tRNA (adenine(58)-N(1))-methyltransferase catalytic subunit TRMT61A (TRMT61A), Homo sapiens (entries 1 to 231 of 462)

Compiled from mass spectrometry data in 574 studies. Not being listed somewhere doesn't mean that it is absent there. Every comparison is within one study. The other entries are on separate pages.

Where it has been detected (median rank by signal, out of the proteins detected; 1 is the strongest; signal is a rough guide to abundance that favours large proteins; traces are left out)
• brain endothelial cells | rank 800 of 8500 (1 study)
• MelJuSo cells | rank 760 of 6700 (1 study)
• aortic endothelial cells | rank 930 of 8600 (1 study)
• kidney endothelial cells | rank 1100 of 8500 (1 study)
• lung endothelial cells | rank 1200 of 8500 (1 study)
• pancreatic cancer cells | rank 1200 of 7000 (2 studies, 1000 to 1300)
• liver endothelial cells | rank 1300 of 8400 (1 study)
• LP-1 cells | rank 1400 of 8100 (1 study)
• PSN1 cells | rank 1500 of 8900 (1 study)
• cardiac endothelial cells | rank 1500 of 8400 (1 study)
• SK-MEL-147 cells | rank 1500 of 8000 (1 study)
• HEK293 Flp-In cells | rank 1500 of 8400 (1 study)
• lens | rank 500 of 880 (2 studies, 480 to 520)
• IMR-32 cells | rank 1000 of 3200 (1 study)
• Flp-In 293 cells | rank 1600 of 7700 (1 study)
• OPM-2 cells | rank 1700 of 8100 (1 study)
• RT-112 cells | rank 980 of 2600 (2 studies, 560 to 1400)
• SW1463 cells | rank 1800 of 8600 (1 study)
• blood outgrowth endothelial cells | rank 1800 of 8300 (1 study)
• B-ALL cells | rank 910 of 1800 (1 study)
• SCC61 cells | rank 1200 of 3300 (1 study)
• A431 cells | rank 1900 of 7900 (3 studies, 1900 to 2000)
• BLM cells | rank 1900 of 7700 (1 study)
• SK-MEL-2 cells | rank 1800 of 6600 (1 study)
• WaGa cells (Homo sapiens with Merkel cell polyomavirus) | rank 1400 of 4200 (1 study)
• A549 cells (Homo sapiens with Influenza B virus) | rank 1600 of 5300 (1 study)
• fibroblasts (Homo sapiens with Human betaherpesvirus 5) | rank 1900 of 6900 (1 study)
• UM-UC-3 cells | rank 1500 of 4100 (2 studies, 960 to 2000)
• metastatic tumor | rank 1100 of 2100 (1 study)
• SW480 cells | rank 2100 of 8500 (3 studies, 1700 to 3500)
• HUVEC-CS cells | rank 1800 of 5900 (1 study)
• Ramos cells | rank 1700 of 5500 (4 studies, 1400 to 2500)
• neurons | rank 1800 of 5800 (1 study)
• peripheral blood leukocytes | rank 1500 of 4100 (1 study)
• double-positive cells | rank 1800 of 5800 (1 study)
• imBMEP-A cells | rank 1500 of 3500 (1 study)
• WPMY-1 cells | rank 1400 of 3100 (1 study)
• PeTa cells | rank 1500 of 3700 (1 study)
• SCaBER cells | rank 1800 of 5400 (1 study)
• JeKo-1 cells | rank 1900 of 5500 (1 study)
• mammary epithelial and breast cancer cell lines | rank 1600 of 4300 (1 study)
• 143B cells | rank 1700 of 4500 (1 study)
• prostate tumor orthograft (Homo sapiens with Mus musculus) | rank 1400 of 3000 (1 study)
• SW620 cells | rank 2100 of 6500 (3 studies, 1400 to 2800)
• SQ20B cells | rank 1500 of 3200 (1 study)
• SU.86.86 cells | rank 2300 of 7900 (1 study)
• JSQ-3 cells | rank 1500 of 3300 (1 study)
• SCC-25 cells | rank 1500 of 3300 (1 study)
• RKO cells | rank 1900 of 5200 (7 studies, 1300 to 2700)
• urothelial tumoroids | rank 1600 of 3800 (1 study)
• GSC456 glioblastoma stem cells | rank 2200 of 7000 (1 study)
• A549 cells (Homo sapiens with Human adenovirus C serotype 5) | rank 2000 of 5600 (1 study)
• AC16 cells | rank 2100 of 6500 (2 studies, 1600 to 2600)
• T2 cells | rank 1800 of 4700 (1 study)
• glioblastoma stem cells | rank 1500 of 3400 (1 study)
• H1299 cells | rank 2300 of 7300 (3 studies, 2200 to 2400)
• C-28/I2 cells | rank 1600 of 3800 (1 study)
• NCI-H1975 cells | rank 2000 of 5500 (2 studies)
• SK-MEL-239 cells | rank 1800 of 4700 (1 study)
• COR-L24 cells | rank 2500 of 8500 (1 study)
• colorectal cancer organoids | rank 2200 of 6400 (1 study)
• OV81.2 cells | rank 2300 of 7200 (1 study)
• HMy2.C1R cells | rank 2400 of 7700 (1 study)
• cultured cancer cells | rank 2600 of 8300 (1 study)
• SK-MEL-28 cells | rank 2900 of 11000 (1 study)
• OE33 cells | rank 1900 of 4600 (2 studies, 1700 to 2100)
• telencephalic organoids | rank 2200 of 5900 (1 study)
• T-REx-293 cells | rank 2400 of 7100 (2 studies, 2200 to 2600)
• 22Rv1 cells | rank 2100 of 5600 (4 studies, 1400 to 3800)
• HCC1937 cells | rank 1800 of 4100 (1 study)
• NLF cells | rank 1700 of 3600 (1 study)
• urothelial tumor cells | rank 1800 of 3700 (1 study)
• OVCAR-3 cells | rank 2700 of 8700 (2 studies, 2400 to 3000)
• Ishikawa cells | rank 2400 of 6800 (1 study)
• hematopoietic stem cells | rank 1800 of 3500 (1 study)
• PNT1A cells | rank 2200 of 5300 (1 study)
• HT-29 cells | rank 2700 of 8300 (4 studies, 2100 to 3700)
• 1321N1 cells | rank 3100 of 11000 (1 study)
• Jurkat cells | rank 2500 of 6800 (11 studies, middle half 1900 to 2900)
• UPMD2 cells | rank 1700 of 3200 (1 study)
• MDA-MB-468 cells | rank 2600 of 7400 (2 studies, 2200 to 3100)
• Patu-T cells | rank 1600 of 2800 (1 study)
• HCCLM3 cells | rank 2400 of 5800 (1 study)
• SK-N-SH cells (Homo sapiens with Severe acute respiratory syndrome coronavirus 2) | rank 2100 of 4600 (1 study)
• ChiPS4 cells | rank 1900 of 3900 (1 study)
• A549 cells (Homo sapiens with Influenza A virus) | rank 2300 of 5600 (3 studies, 1600 to 4500)
• GP2d cells | rank 2500 of 6700 (1 study)
• NCI-H2030 cells | rank 2300 of 5600 (2 studies)
• OECM-1 cells | rank 2500 of 6700 (1 study)
• BE(2)-C cells | rank 2300 of 5400 (2 studies, 1400 to 3200)
• PC-3 cells | rank 2400 of 5800 (8 studies, middle half 2200 to 2900)
• HPAF-II cells | rank 2200 of 4900 (1 study)
• lymphoma cell lines | rank 3000 of 9100 (1 study)
• HBLAK cells | rank 1600 of 2400 (1 study)
• PC-3 and PC-3M cells | rank 1600 of 2600 (1 study)
• HSC-6 cells | rank 1800 of 3200 (1 study)
• DAOY cells | rank 2500 of 5900 (2 studies, 2400 to 2600)
• UT-7 cells | rank 2500 of 5900 (1 study)
• HaCaT cells | rank 2600 of 6600 (5 studies, 1700 to 4600)
• 2102Ep cells | rank 1800 of 3200 (1 study)
• A549-ACE2 cells (Homo sapiens with Severe acute respiratory syndrome-related coronavirus) | rank 2400 of 5700 (1 study)
• U937 cells | rank 2300 of 4900 (5 studies, 2100 to 3800)
• MDA-MB-415 cells | rank 2100 of 4000 (1 study)
• KM12 cells | rank 2700 of 6700 (1 study)
• HT-1080 cells | rank 2300 of 5000 (5 studies, 1600 to 3400)
• Panc-1 cells | rank 2700 of 6600 (5 studies, 2600 to 3100)
• MD55A3 cells | rank 2900 of 7700 (1 study)
• GAMG cells | rank 2800 of 7400 (1 study)
• BxPC-3 cells | rank 1900 of 3400 (2 studies)
• HK-2 cells (Homo sapiens with Severe acute respiratory syndrome coronavirus 2) | rank 2200 of 4300 (1 study)
• MIA PaCa-2 cells | rank 2500 of 5600 (8 studies, middle half 2100 to 2800)
• HMC3 cells | rank 3000 of 8100 (2 studies, 1400 to 4600)
• JHOC-5 cells | rank 2800 of 6900 (2 studies, 2300 to 3300)
• SH-SY5Y cells | rank 2900 of 7500 (13 studies, middle half 2400 to 3900)
• NCH82 cells | rank 1700 of 2600 (1 study)
• DLD-1 cells | rank 2500 of 5600 (6 studies, 1500 to 3300)
• MRC-5 cells | rank 2000 of 3500 (1 study)
• keratinocytes | rank 2200 of 4200 (2 studies)
• SK-N-BE(2) cells (Homo sapiens with Human alphaherpesvirus 3) | rank 2500 of 5600 (1 study)
• jejunal enteroids | rank 2800 of 6700 (1 study)
• D283 Med cells | rank 3300 of 9600 (1 study)
• Caco-2 cells | rank 2600 of 5700 (4 studies, 1900 to 3200)
• EBC-1 cells | rank 2900 of 7100 (1 study)
• blastocyst | rank 2600 of 5800 (1 study)
• KCNR cells | rank 3200 of 8700 (1 study)
• AC16 cells (Homo sapiens with Severe acute respiratory syndrome coronavirus 2) | rank 2300 of 4400 (1 study)
• MOLM-13 cells | rank 3000 of 7600 (2 studies, 2900 to 3200)
• CD34+ hematopoietic stem/progenitor cells | rank 2900 of 7000 (1 study)
• HEK293T cells | rank 2800 of 6300 (30 studies, middle half 2000 to 3200)
• LS180 cells | rank 3700 of 11000 (1 study)
• SK-N-SH cells (Homo sapiens with West Nile virus) | rank 2000 of 3200 (1 study)
• lung adenocarcinoma cells | rank 3000 of 7100 (2 studies, 1300 to 4600)
• UPMM3 cells | rank 2000 of 3200 (1 study)
• iPSC-derived midbrain progenitor cells | rank 2900 of 6700 (1 study)
• HMEC-1 cells | rank 2000 of 3300 (1 study)
• KYSE-270 cells | rank 3200 of 8300 (1 study)
• HepG2 cells | rank 3000 of 7200 (15 studies, middle half 2400 to 3600)
• EGI-1 cells | rank 2700 of 5800 (1 study)
• A375 cells | rank 2700 of 5900 (12 studies, middle half 2600 to 3400)
• SK-N-BE(2) cells | rank 2900 of 6600 (2 studies, 2800 to 2900)
• A549 cells | rank 2900 of 6400 (22 studies, middle half 2100 to 3500)
• RD cells | rank 3100 of 7700 (2 studies, 2800 to 3500)
• A673 cells | rank 2800 of 6300 (1 study)
• leukemic stem/progenitor cells | rank 3200 of 7800 (1 study)
• HCT-15 cells | rank 2600 of 5400 (1 study)
• H1975 cells | rank 2000 of 3000 (1 study)
• MAST109 cells | rank 3400 of 8700 (1 study)
• MCF-7 cells | rank 3000 of 6800 (12 studies, middle half 2300 to 4000)
• LS1034 cells | rank 3200 of 7900 (1 study)
• HL-60 cells | rank 2800 of 5700 (3 studies, 1600 to 2900)
• HEL cells | rank 2700 of 5500 (1 study)
• PEO1 cells | rank 2900 of 6300 (1 study)
• NB4 cells | rank 2600 of 4900 (2 studies, 2100 to 3100)
• SK-N-SH cells (Homo sapiens with Japanese encephalitis virus) | rank 2100 of 3200 (1 study)
• neuroblastoma cells | rank 2300 of 3800 (1 study)
• CD34+ bone marrow cells | rank 2300 of 4100 (1 study)
• PLB-985 cells | rank 2800 of 5900 (1 study)
• KG-1 cells | rank 2900 of 6000 (1 study)
• SK-BR-3 cells | rank 2100 of 3200 (1 study)
• bladder cancer cell lines | rank 2600 of 4900 (1 study)
• SK-N-BE(2)-C cells | rank 2600 of 4700 (1 study)
• T24 cells | rank 2000 of 3000 (3 studies, 510 to 2300)
• MKL-1 cells (Homo sapiens with Merkel cell polyomavirus) | rank 2300 of 3900 (1 study)
• MDA-MB-231 cells | rank 2700 of 5100 (19 studies, middle half 2100 to 3500)
• patient-derived glioblastoma cells | rank 2400 of 4100 (1 study)
• N/TERT keratinocytes | rank 2600 of 4700 (1 study)
• AMO-1 cells | rank 2400 of 3900 (2 studies, 1800 to 2900)
• NCI-H660 cells | rank 3700 of 9500 (1 study)
• HUVEC | rank 3600 of 8900 (2 studies, 970 to 6100)
• OV231 cells | rank 3200 of 7200 (1 study)
• H460 cells | rank 2600 of 4800 (2 studies, 2000 to 3300)
• MO3.13 cells | rank 2100 of 3200 (1 study)
• HAP1 cells | rank 3200 of 7200 (8 studies, middle half 2900 to 3800)
• iPSC-derived neurons | rank 3300 of 7400 (4 studies, 2000 to 5700)
• DU145 cells | rank 3000 of 6200 (2 studies, 2400 to 3700)
• granulosa cells | rank 2800 of 5200 (2 studies, 1900 to 3600)
• peripheral blood AML blasts | rank 2900 of 5500 (1 study)
• SW480 and SW620 cells | rank 2300 of 3700 (1 study)
• HPNE cells | rank 2700 of 4900 (1 study)
• osteosarcoma cells | rank 3300 of 7100 (1 study)
• BT-20 cells | rank 2400 of 4000 (1 study)
• lung | rank 3800 of 9800 (2 studies, 3000 to 4600)
• iPSC-derived macrophages | rank 3700 of 9100 (1 study)
• monocytes | rank 2300 of 3400 (1 study)
• bronchial epithelial cells (Homo sapiens with Severe acute respiratory syndrome coronavirus 2) | rank 2800 of 5400 (1 study)
• U2OS cells | rank 3000 of 5900 (12 studies, middle half 2300 to 3600)
• Huh7 cells (Homo sapiens with Severe acute respiratory syndrome coronavirus 2) | rank 3000 of 5900 (2 studies, 2200 to 3800)
• Mast97 cells | rank 3600 of 8700 (1 study)
• HEK293T cells (Homo sapiens with Severe acute respiratory syndrome coronavirus 2) | rank 2800 of 5200 (1 study)
• trophectoderm-like cells | rank 3600 of 8600 (1 study)
• BT40 cells | rank 2700 of 4600 (1 study)
• SK-N-SH cells | rank 2200 of 3300 (1 study)
• THP-1 cells | rank 2600 of 4400 (5 studies, 2500 to 3500)
• VCaP cells | rank 3100 of 6300 (2 studies, 1900 to 4300)
• SCC13 cells | rank 2600 of 4400 (1 study)
• naive T cells | rank 2900 of 5400 (1 study)
• neural progenitor cells | rank 3200 of 6500 (2 studies, 2200 to 4200)
• ME-1 cells | rank 3000 of 5800 (1 study)
• T cells | rank 2500 of 4000 (1 study)
• peripheral blood mononuclear cells | rank 3100 of 5900 (3 studies, 2900 to 4400)
• PL-21 cells | rank 3000 of 5700 (1 study)
• BT-474 cells | rank 3600 of 8000 (2 studies, 3300 to 3800)
• choroid plexus organoids | rank 3200 of 6300 (1 study)
• naive pluripotent stem cells | rank 2600 of 4300 (1 study)
• SiHa cells (Homo sapiens with Human papillomavirus type 16) | rank 2500 of 3900 (1 study)
• NBL-S cells | rank 2500 of 3900 (1 study)
• memory T cells | rank 3000 of 5500 (1 study)
• KG-1a cells | rank 3100 of 6000 (1 study)
• AsPC-1 cells | rank 2900 of 5300 (2 studies, 2000 to 3900)
• giant cell tumor of bone cells | rank 3400 of 7000 (1 study)
• SaOS-2 cells | rank 3400 of 7000 (1 study)
• SET-2 cells | rank 3100 of 5900 (1 study)
• OVCAR-8 cells | rank 3200 of 6300 (2 studies, 2400 to 4000)
• NT2-D1 cells | rank 2900 of 5000 (1 study)
• pancreatic stellate cells | rank 2600 of 4200 (1 study)
• MV4-11 cells | rank 3200 of 6300 (6 studies, 2400 to 4400)
• SNU-387 cells | rank 3200 of 6300 (2 studies, 2600 to 3800)
• Huh7 cells (Homo sapiens with SARS coronavirus) | rank 3300 of 6500 (1 study)
• SD-1 cells | rank 3100 of 5700 (1 study)
• CCRF-CEM cells | rank 2500 of 3600 (1 study)
• MCF10A cells | rank 3500 of 7300 (4 studies, 3300 to 4400)
• bronchial epithelial cells | rank 3000 of 5500 (1 study)
• 293T cells (Homo sapiens with Severe acute respiratory syndrome coronavirus 2) | rank 3600 of 7600 (1 study)
• U251 cells | rank 3400 of 6600 (2 studies, 3300 to 3400)
• HEK293 cells | rank 3500 of 7000 (27 studies, middle half 2700 to 4200)
• mobilized peripheral blood CD34+ cells | rank 3800 of 8300 (1 study)
• AML cells | rank 3200 of 5800 (4 studies, 2800 to 3400)
• Ewing sarcoma cells | rank 3600 of 7300 (1 study)
• K562 cells | rank 3200 of 6100 (12 studies, middle half 2900 to 3700)
• gastric cancer cell lines | rank 3600 of 7500 (1 study)
• 293T cells | rank 3600 of 7600 (1 study)